## Kiaa0513 (Uncharacterized protein KIAA0513), Mus musculus

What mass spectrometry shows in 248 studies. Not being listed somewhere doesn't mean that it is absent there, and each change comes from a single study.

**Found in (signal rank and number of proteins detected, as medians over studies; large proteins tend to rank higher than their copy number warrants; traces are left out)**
olfactory bulb — no. 340 of 3600 (1 study)
retina — no. 440 of 3800 (14 studies, middle half 340 to 490)
cultured hippocampal neurons — no. 530 of 4400 (1 study)
Purkinje cells — no. 420 of 2600 (1 study)
midbrain — no. 650 of 5100 (1 study)
prefrontal cortex — no. 650 of 5100 (3 studies, 500 to 710)
cortex — no. 510 of 2500 (5 studies, 460 to 950)
frontal cortex — no. 540 of 2800 (2 studies, 200 to 880)
neural retina — no. 870 of 6200 (2 studies, 420 to 1300)
cerebral cortex — no. 780 of 4500 (15 studies, middle half 640 to 950)
cerebellum — no. 720 of 3600 (9 studies, middle half 700 to 1100)
striatum — no. 890 of 4900 (8 studies, middle half 820 to 1100)
hippocampus — no. 820 of 4100 (43 studies, middle half 650 to 1000)
brain — no. 890 of 4400 (42 studies, middle half 700 to 1000)
motor cortex — no. 660 of 2100 (1 study)
dorsal root ganglion — no. 1400 of 7900 (3 studies, 500 to 2900)
thalamus — no. 1200 of 5200 (2 studies, 1000 to 1400)
hypothalamus — no. 1100 of 3900 (9 studies, middle half 890 to 1200)
corpus callosum — no. 1300 of 5100 (2 studies, 990 to 1600)
ventral tegmental area — no. 1000 of 3200 (1 study)
hippocampal CA pyramidal cell layer — no. 1100 of 3800 (1 study)
forebrain — no. 1300 of 4700 (2 studies, 640 to 1900)
lung neutrophils — no. 1300 of 4000 (2 studies, 990 to 1500)
circle of Willis — no. 1300 of 4000 (1 study)
spinal cord — no. 1200 of 3400 (4 studies, 820 to 1800)
bone marrow neutrophils — no. 1300 of 4000 (3 studies, 790 to 2200)
medial prefrontal cortex — no. 1000 of 2400 (1 study)
dentate gyrus granule cell layer — no. 1300 of 3700 (1 study)
nucleus accumbens — no. 930 of 1900 (3 studies, 860 to 1100)
synovial fluid cells — no. 1200 of 3100 (1 study)
blood myeloid cells — no. 1800 of 6000 (1 study)
brainstem — no. 1600 of 5000 (2 studies, 1400 to 1900)
peripheral nerve — no. 1300 of 2900 (1 study)
dentate gyrus — no. 1600 of 3800 (2 studies, 1400 to 1700)
hippocampal neurons — no. 2400 of 7300 (2 studies, 2200 to 2600)
primary neurons — no. 2700 of 9200 (1 study)
mixed forebrain culture — no. 1700 of 3300 (1 study)
peritoneal macrophages — no. 2500 of 6800 (1 study)
forebrain excitatory neurons — no. 2100 of 4700 (1 study)
splenic red pulp macrophages — no. 2600 of 6400 (1 study)
cortico-hippocampal neurons — no. 2000 of 3800 (1 study)
kidney glomerulus — no. 3100 of 8800 (1 study)
RAW264.7 cells — no. 2600 of 6200 (1 study)
glomerulus — no. 2700 of 6300 (1 study)
cortical neurons — no. 2700 of 6500 (4 studies, 600 to 3500)
bone marrow — no. 2600 of 5800 (2 studies, 1600 to 3700)
pancreas — no. 3000 of 7400 (2 studies)
colon — no. 3300 of 8800 (3 studies, 3200 to 4800)
peritoneal exudate cells — no. 2400 of 4700 (1 study)
Hoxb8-derived macrophages — no. 2300 of 4300 (1 study)
MIN6 cells — no. 2700 of 5600 (2 studies, 1200 to 4100)
Hoxb8-derived neutrophils — no. 2200 of 3900 (1 study)
pelvis — no. 2800 of 6100 (1 study)
forearm bone — no. 2900 of 6400 (1 study)
mini-oocytes — no. 2900 of 6000 (1 study)
bone marrow-derived macrophages — no. 3000 of 6400 (4 studies, 2500 to 4000)
full-grown oocytes — no. 2500 of 4200 (1 study)
femur — no. 3000 of 6200 (1 study)
liver sinusoidal endothelial cells — no. 3100 of 6500 (1 study)
pancreatic islets — no. 3300 of 7200 (4 studies, 1700 to 3600)
astrocytes — no. 3200 of 6200 (1 study)
colon epithelial cells — no. 3600 of 7300 (2 studies, 3400 to 3800)
bone marrow inflammatory monocytes — no. 3500 of 6700 (1 study)
glomeruli — no. 4300 of 9700 (1 study)
nucleus pulposus — no. 2800 of 4300 (1 study)
peritoneal mast cells — no. 3000 of 4700 (1 study)
sciatic nerve — no. 3600 of 6700 (4 studies, 1600 to 4200)
liver — no. 3600 of 6400 (3 studies, 2200 to 5400)
BV-2 cells — no. 4000 of 7100 (2 studies, 3800 to 4200)
E0771 cells — no. 3800 of 6000 (1 study)
IMG microglial cells — no. 4400 of 8300 (1 study)
lung — no. 4600 of 7900 (5 studies, 3600 to 5500)
hippocampal graft (Homo sapiens with Mus musculus) — no. 4500 of 7600 (1 study)
paw skin — no. 4500 of 6900 (2 studies)
podocytes — no. 4900 of 7400 (1 study)
spleen — no. 5200 of 8200 (4 studies, 2200 to 5400)
gonadal white adipocytes — no. 5000 of 7600 (1 study)
intestine — no. 5400 of 8000 (1 study)

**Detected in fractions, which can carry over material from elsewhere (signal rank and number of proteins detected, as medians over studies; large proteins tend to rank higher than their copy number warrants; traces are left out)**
brain, RNA-bound proteins (XRNAX) — no. 180 of 670 (1 study)
brain, synaptoneurosomes — no. 440 of 4300 (1 study)
cerebral cortex, cytosol — no. 930 of 8200 (1 study)
brain, synaptosomes — no. 460 of 1800 (1 study)
hippocampus, cytosol — no. 970 of 7800 (1 study)
striatum synaptosomes, synaptosomes — no. 580 of 2500 (1 study)
frontal cortex, synaptosomes — no. 620 of 2800 (1 study)
cerebral cortex, synaptosomes — no. 960 of 6400 (2 studies, 800 to 1100)
cerebral cortex, synaptoneurosomes — no. 930 of 5500 (2 studies, 650 to 1200)
cortical neuron neurites, neurites — no. 850 of 4500 (1 study)
synaptosomes — no. 690 of 3000 (1 study)
hippocampus, synaptosomes — no. 900 of 4900 (4 studies, 620 to 1300)
hippocampus, FACS-sorted mossy fiber synaptosomes — no. 660 of 2400 (1 study)
brain, mitochondria — no. 810 of 3100 (1 study)
brain, extracellular vesicles — no. 910 of 3700 (1 study)
brain and spinal cord, myelin — no. 1100 of 4400 (1 study)
retina, membranes — no. 1100 of 4200 (1 study)
striatum, synaptosomes — no. 1600 of 7800 (1 study)
bone marrow neutrophils, neutrophil extracellular traps — no. 1300 of 4600 (1 study)
cortical neuron soma, soma — no. 1500 of 5800 (1 study)

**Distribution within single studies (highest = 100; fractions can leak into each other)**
BV-2 cells 100, microglia 12, cultured microglia 7
brain 100, kidney 21, liver 14
brain 100, lung 18, stomach 15, large intestine 14, down to bone marrow 12
dorsal spinal cord 100, dorsal root ganglion 38, sciatic nerve 30, paw skin 16

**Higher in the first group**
Compound 27 Elovl1 inhibitor (5 days) vs vehicle, in cytoplasmic fraction of bone marrow cells from INR leukemic mice co-cultured with bone marrow endothelial cells: 2.6× (n=3)
4 weeks vs 1 week of age, in brain of C57BL/6J mice: 3.6× (n=9)
medium from Atg7 knockout adipocytes vs medium from wild type adipocytes, both on high-fat diet, in medium conditioned for 24 h by gonadal white adipose tissue adipocytes from high-fat-diet-fed mice: 2.3× (n=4)
day 4 neutrophils vs day 0 progenitors, control cells, in neutrophils differentiated from mouse Hoxb8 cells for 4 days vs mouse Hoxb8 cell-derived progenitors, before differentiation: 6.3× (n=3)
Slc6a6 (TauT) knockout vs wild type, in Lin-negative leukemia stem cells sorted from spleens of leukemic mice: 3.4× (n=5)
CCl4 vs olive oil control, in liver of male C57BL/6 mice: 1.5× (n=3)
IgE and IL-4 vs untreated, in cultured primary mouse mast cells: 1.6× (n=4)
E15.5 vs E14, in neocortex lysate of CD-1 mice: 2.8× (n=3)
imiquimod with vehicle gel vs vehicle gel only, in back skin of adult mice: 2× (n=6)

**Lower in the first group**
LPS (10 ng/ml, 24 h) vs untreated, in bone marrow-derived macrophages differentiated in vitro with M-CSF from C57BL/6J mice: 2.2× (n=4)
NPLC0393 vs no NPLC0393, both with CCl4, in liver of male C57BL/6 mice: 1.7× (n=3)
low arginine vs normal arginine medium, both with DMSO, in mouse MBEC4 brain microvascular endothelial cells: quantified only in DMSO control (n=3)
cerulein-induced acute pancreatitis vs sham, in pancreas of mice: 3.1× (n=6)
Mfn2 knockout vs control, at 8 weeks, in YFP-high sorted Purkinje neurons of mice: 1.8× (n=3)
Oat knockout vs heterozygous, in retina of Oat mutant mouse line: 1.5× (n=4)
zygotene vs leptotene spermatocytes, in sorted male germ cells from mouse testis: 1.8× (n=3)
early pachytene vs zygotene spermatocytes, in sorted male germ cells from mouse testis: 2.2× (n=3)
glutamatergic neuron-specific Fbxo7 knockout vs wild type, in synaptic membrane fraction from striatum of mice: 1.8× (n=3)

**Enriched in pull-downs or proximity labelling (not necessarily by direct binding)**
Nex-TurboID vs wild type without TurboID, in streptavidin pull-downs of biotinylated proteins from brain of adult mice: 2.7× (n=3)
anti-α1 IP vs anti-Gria2/3 control IP, in immunoprecipitates from mouse hippocampus extract: 3.7× (n=4)
anti-α1 IP vs anti-Gria2/3 control IP, in immunoprecipitates from mouse olfactory bulb extract: 2.9× (n=4)
wild-type Cplx4 peptide pull-down vs SNARE-binding-deficient mutant Cplx4 peptide pull-down, in Cplx4 peptide affinity purifications from detergent extracts of adult mouse retina: 5.5× (n=6, technical repeats)
APEX2 labeling vs APEX2-negative control, in streptavidin pull-downs from striatum of adult mice with APEX2 expressed in dopaminergic neurons: quantified only in Str APEX2 (n=4)

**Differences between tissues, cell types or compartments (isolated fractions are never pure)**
isolated brain endothelial cells vs full brain tissue, in Mus musculus: 330× lower (n=4)
dorsal spinal cord vs dorsal root ganglia, in Mus musculus: 2.6× higher (n=6)
kidney vs brain, in Mus musculus: 4.8× lower (n=2)
liver vs brain, in Mus musculus: 7.4× lower (n=2)

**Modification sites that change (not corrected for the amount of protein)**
S208 phosphorylation (Q8R0A7): high KCl (56 mM, 5 min) vs low KCl (5.6 mM, 5 min), in cultured hippocampal neurons from mouse embryos (DIV21): 1.6× higher (n=4)
S319 phosphorylation (Q8R0A7): pilocarpine-induced status epilepticus vs mock treatment, both 4 h after, diazepam given to both, in hippocampus of adult male C57BL/6N mice: 1.5× lower (n=4)